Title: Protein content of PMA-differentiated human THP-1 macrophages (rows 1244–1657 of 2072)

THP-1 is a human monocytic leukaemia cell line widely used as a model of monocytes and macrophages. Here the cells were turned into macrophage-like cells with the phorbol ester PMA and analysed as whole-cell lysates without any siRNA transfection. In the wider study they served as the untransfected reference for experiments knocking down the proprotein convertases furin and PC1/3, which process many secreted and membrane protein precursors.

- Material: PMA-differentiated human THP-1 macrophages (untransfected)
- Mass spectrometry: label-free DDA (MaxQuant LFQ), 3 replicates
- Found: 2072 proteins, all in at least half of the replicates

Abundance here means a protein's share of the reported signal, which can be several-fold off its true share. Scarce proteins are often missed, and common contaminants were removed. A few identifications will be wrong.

CASP1: 77 ppm; ABCF3: 77 ppm; FTL: 77 ppm; GSR: 77 ppm; AP2A2: 77 ppm; NCBP1: 77 ppm; POR: 77 ppm; CLPTM1: 77 ppm; PEBP1: 76 ppm.
STAT3: 76 ppm; ATP6V1C1: 76 ppm; MRI1: 76 ppm; PAXX: 76 ppm; NPLOC4: 76 ppm; SSB: 76 ppm; STX12: 76 ppm; SIRPB1/SIRPA: 76 ppm; PYGL: 76 ppm.
ERH: 75 ppm; SEC24B: 75 ppm; FABP4: 75 ppm; NSDHL: 75 ppm; TBC1D9B: 75 ppm; CPSF3: 75 ppm; C1QBP: 75 ppm; ACAD11: 75 ppm; MRPL23: 75 ppm.
TGM2: 75 ppm; STK4: 75 ppm; SPP1: 74 ppm; SLC25A5: 74 ppm; TST: 74 ppm; TRA2A: 74 ppm; OVCA2: 74 ppm; NEU1: 74 ppm; ELMO1: 74 ppm.
AP2M1: 74 ppm; DFFA: 73 ppm; INTS3: 73 ppm; ADPRS: 73 ppm; NUP210: 73 ppm; GRWD1: 73 ppm; USP10: 73 ppm; ROCK2: 73 ppm; ASPSCR1: 73 ppm.
MYO1G: 73 ppm; UCHL5: 72 ppm; ALDH2: 72 ppm; HTT: 72 ppm; RABEP2: 72 ppm; CSNK2B: 72 ppm; IRF3: 72 ppm; DR1: 72 ppm; ACAA2: 72 ppm.
PUS1: 72 ppm; BRI3BP/ARHGEF17: 72 ppm; UMPS: 71 ppm; SRC: 71 ppm; TXNDC17: 71 ppm; PSAT1: 71 ppm; SMARCA4: 71 ppm; PPP2R5D: 71 ppm; AP1B1/AP2B1: 71 ppm.
TIMM8A: 71 ppm; TNFAIP2: 70 ppm; NCKIPSD: 70 ppm; SLC4A7: 70 ppm; EIF3J: 70 ppm; MOV10: 70 ppm; SNX17: 70 ppm; DNAJC13: 70 ppm; AP1S2: 70 ppm.
ITPR1: 70 ppm; PIN1: 70 ppm; CKAP5: 70 ppm; RABL6: 69 ppm; RPAP3: 69 ppm; ARFGAP2: 69 ppm; TM9SF2: 69 ppm; PGRMC2: 69 ppm; GOLGA3: 68 ppm.
ILKAP: 68 ppm; COPS4: 68 ppm; PELP1: 68 ppm; UNC93B1: 68 ppm; LACTB2: 68 ppm; GOLPH3: 68 ppm; PSME3: 68 ppm; RHOG: 67 ppm; ATP6V0D1: 67 ppm.
IPO9: 67 ppm; RRS1: 67 ppm; NOP2: 67 ppm; KPNA1: 67 ppm; NT5C: 67 ppm; PRKAA1: 67 ppm; UBAP2L: 67 ppm; NUP98: 66 ppm; SYNJ2: 66 ppm.
BZW2: 66 ppm; RPL27A: 66 ppm; U2AF2: 66 ppm; FAH: 66 ppm; CRTAP: 66 ppm; ABCD3: 66 ppm; HDDC2: 66 ppm; PES1: 66 ppm; ATXN2: 65 ppm.
THUMPD1: 65 ppm; SLC1A5: 65 ppm; MAGT1: 65 ppm; MRPL43: 64 ppm; SLC7A5/SLC7A7/SLC7A6: 64 ppm; RAB3GAP1: 64 ppm; ARHGAP30: 64 ppm; ABR: 64 ppm; TSG101: 64 ppm.
BAK1: 64 ppm; VTA1: 64 ppm; ATP6AP1: 64 ppm; BRIX1: 63 ppm; LARP4B: 63 ppm; GAK: 63 ppm; PPP1R14B: 63 ppm; GIGYF2: 63 ppm; EXOSC4: 63 ppm.
NRP1: 63 ppm; PRPF6: 63 ppm; SYMPK: 62 ppm; HECTD3: 62 ppm; MRPL19: 62 ppm; IL4I1: 62 ppm; WDR18: 62 ppm; GPSM3: 62 ppm; WIPF1: 62 ppm.
MYO1C: 62 ppm; EIF2B2: 62 ppm; RPL23: 61 ppm; CNOT2: 61 ppm; DOK2: 61 ppm; MRPL17: 61 ppm; LEMD3: 61 ppm; METAP1: 61 ppm; SRGAP2/SRGAP2B/SRGAP2C: 61 ppm.
ATP5F1C: 61 ppm; G3BP2: 61 ppm; ABCD1: 60 ppm; TIMM8B: 60 ppm; SIGMAR1: 60 ppm; SUPT6H: 60 ppm; MRPS2: 60 ppm; MRC2: 60 ppm; PDCD5: 60 ppm.
TNFAIP8L2: 60 ppm; SYK: 60 ppm; UBR5: 60 ppm; FKBP15: 60 ppm; DUS3L: 60 ppm; GRIPAP1: 59 ppm; EIF3M: 59 ppm; CPNE3: 59 ppm; IBA57: 59 ppm.
HSPE1: 59 ppm; IRF5: 59 ppm; TARS2: 59 ppm; PDS5A: 59 ppm; SNX6: 59 ppm; TPD52L2: 59 ppm; SAMM50: 59 ppm; GSTM3: 59 ppm; POLDIP2: 58 ppm.
AGAP2: 58 ppm; PURB: 58 ppm; NCOA5: 58 ppm; TNKS1BP1: 58 ppm; CNDP2: 58 ppm; ALDH1L2: 58 ppm; TSR1: 58 ppm; PTDSS1: 57 ppm; SCFD1: 57 ppm.
PCBD1: 57 ppm; SKP1: 57 ppm; TRPV2: 57 ppm; TRMT2A: 57 ppm; MMP1: 57 ppm; RIGI: 57 ppm; KPNA2: 57 ppm; PMM2: 57 ppm; MARK2: 57 ppm.
RBM47: 57 ppm; MYBBP1A: 56 ppm; PRDX5: 56 ppm; LUC7L3: 56 ppm; RANBP2: 56 ppm; NUDT2: 56 ppm; MRPL58: 56 ppm; CCDC22: 56 ppm; TRIP13: 56 ppm.
PTPN23: 56 ppm; DOK3: 56 ppm; SLC27A3: 56 ppm; PC: 56 ppm; IKBKB: 56 ppm; GALT: 55 ppm; PRKCD: 55 ppm; EXOSC10: 55 ppm; KBTBD11: 55 ppm.
GMPPB: 55 ppm; NXN: 55 ppm; GPX4: 55 ppm; PPP4R1: 55 ppm; CYB5B: 54 ppm; RBM27: 54 ppm; RFTN1: 54 ppm; CDKN2AIP: 54 ppm; PECAM1: 54 ppm.
DDX27: 54 ppm; CUL3: 54 ppm; NUDT19: 54 ppm; SNW1: 54 ppm; OXA1L: 54 ppm; ZNRD2: 54 ppm; SSH3: 53 ppm; AGAP3: 53 ppm; STAU1: 53 ppm.
CAB39: 53 ppm; NCDN: 53 ppm; PEX13: 52 ppm; WNK1: 52 ppm; SPR: 52 ppm; PEPD: 52 ppm; TBCE: 52 ppm; DSTN: 52 ppm; SMARCE1: 52 ppm.
ATP6V0A1: 52 ppm; RIC8A: 52 ppm; UAP1L1: 52 ppm; PPID: 52 ppm; NDUFA10: 51 ppm; MRPS34: 51 ppm; XPO5: 51 ppm; C8orf82: 51 ppm; TRAF6: 51 ppm.
TRAPPC3: 51 ppm; RTCB: 51 ppm; POLR2A: 51 ppm; VPS4B: 51 ppm; INTS1: 51 ppm; CHMP4A: 51 ppm; TXLNA: 51 ppm; LPCAT2: 51 ppm; TCOF1: 51 ppm.
HEBP2: 51 ppm; COMP: 50 ppm; NME3: 50 ppm; ARMC6: 50 ppm; ITGAV: 50 ppm; GMPPA: 50 ppm; NDUFC2-KCTD14/NDUFC2: 50 ppm; MFSD1: 50 ppm; SLAIN2: 50 ppm.
ARPC5: 50 ppm; OXSR1: 50 ppm; HSPA14: 49 ppm; DDX3Y: 49 ppm; PRPF38A: 49 ppm; PBDC1: 49 ppm; AMPD2: 49 ppm; PNKP: 49 ppm; NIPSNAP1: 49 ppm.
MTOR: 49 ppm; IDH3G: 49 ppm; PCYT2: 49 ppm; SLC25A20: 49 ppm; TK1: 49 ppm; RNASEH2C: 49 ppm; CHAMP1: 48 ppm; SNAPIN: 48 ppm; MRPS30: 48 ppm.
MPG: 48 ppm; CTR9: 48 ppm; ARF6: 48 ppm; STXBP3: 48 ppm; RAB27A/RAB27B: 48 ppm; POLD1: 48 ppm; FEN1: 48 ppm; NFS1: 48 ppm; ENSA: 48 ppm.
TRIM21: 48 ppm; KYNU: 48 ppm; RNF31: 47 ppm; CMPK2: 47 ppm; CHERP: 47 ppm; SEC23IP: 47 ppm; RAB13: 47 ppm; SARS2: 47 ppm; KPNA4: 47 ppm.
XPNPEP1: 47 ppm; ARHGAP9: 47 ppm; SEC62: 47 ppm; MRPL53: 47 ppm; CYTH4: 47 ppm; SAMD9: 47 ppm; HMOX2: 47 ppm; GSK3A: 47 ppm; NECAP2: 46 ppm.
DDRGK1: 46 ppm; CXorf38: 46 ppm; NUP43: 46 ppm; PLCB3: 46 ppm; CMTR1: 46 ppm; TOR4A: 46 ppm; MTMR14: 46 ppm; ANAPC1: 46 ppm; PPP1CB: 46 ppm.
DLGAP4: 46 ppm; MACROH2A1: 46 ppm; VPS18: 46 ppm; ACAA1: 46 ppm; PDCD11: 46 ppm; SYNE3: 46 ppm; RANBP9: 46 ppm; SMU1: 46 ppm; EEF1B2: 46 ppm.
MFF: 46 ppm; PDLIM4: 45 ppm; UCHL3: 45 ppm; STRN: 45 ppm; SUMO1/SUMO1P1: 45 ppm; TCF25: 45 ppm; ACADS: 45 ppm; DYSF: 45 ppm; COPG2: 45 ppm.
UFC1: 45 ppm; KDM1A: 45 ppm; ALAD: 44 ppm; PSPH: 44 ppm; MCL1: 44 ppm; LANCL2: 44 ppm; FGD3: 44 ppm; MAP2K3: 44 ppm; NUB1: 44 ppm.
BCLAF1: 44 ppm; EML2: 44 ppm; MAN2A1: 44 ppm; ZW10: 44 ppm; OTUD4: 44 ppm; HAX1: 44 ppm; ZNF598: 44 ppm; DCTN4: 44 ppm; ISG20: 44 ppm.
VPS11: 44 ppm; HEATR3: 44 ppm; THOC2: 44 ppm; EPHX1: 44 ppm; PPP1R8: 44 ppm; NUP133: 44 ppm; LAS1L: 43 ppm; WDR81: 43 ppm; NAA10: 43 ppm.
SPART: 43 ppm; ERO1A: 43 ppm; GTF2B: 43 ppm; AGA: 43 ppm; NFKB1: 43 ppm; IFIT3: 43 ppm; MRPL18: 43 ppm; GATAD2A: 42 ppm; CARD19: 42 ppm.
FLOT1: 42 ppm; PICALM/SNAP91: 42 ppm; ARHGAP27: 42 ppm; NUDCD2: 42 ppm; ATG7: 42 ppm; DENND3: 42 ppm; NELFB: 42 ppm; ELAC2: 41 ppm; PDXDC1: 41 ppm.
TM9SF4: 41 ppm; SNRPB2: 41 ppm; TOP2B: 41 ppm; HP1BP3: 41 ppm; SNTB1: 41 ppm; SDHB: 41 ppm; SEC24A: 41 ppm; HLA-E: 41 ppm; WDR91: 41 ppm.
CHP1: 40 ppm; CSNK2A3/CSNK2A1: 40 ppm; ARSA: 40 ppm; DHX38: 40 ppm; OTULIN: 40 ppm; SAE1: 40 ppm; LYPLAL1: 40 ppm; NOL6: 40 ppm; PRPF31: 40 ppm.
TRAPPC5: 40 ppm; PIGS: 40 ppm; CTSG: 40 ppm; PRPF4: 40 ppm; SCCPDH: 39 ppm; DERPC: 39 ppm; GALNT2: 39 ppm; HSPBP1: 39 ppm; NDUFAF3: 39 ppm.
PARP14: 39 ppm; ACTR1A: 39 ppm; RELB: 39 ppm; CTNNBL1: 39 ppm; MYO9B: 38 ppm; CSTF3: 38 ppm; EBNA1BP2: 38 ppm; UBE4B: 38 ppm; B3GAT3: 38 ppm.